Glycine max LOC100800787 EF-hand domain-containing protein [I1NC93]

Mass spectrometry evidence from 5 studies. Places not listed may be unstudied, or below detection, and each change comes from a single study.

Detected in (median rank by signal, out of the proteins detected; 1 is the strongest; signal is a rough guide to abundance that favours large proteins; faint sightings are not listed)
- leaf; rank 1400 of 7200 (1 study)
- root; rank 1300 of 5500 (1 study)
- seed; rank 1000 of 3500 (1 study)
- tofu; rank 800 of 1300 (1 study)
- alternative protein food; rank 1800 of 4300 (1 study)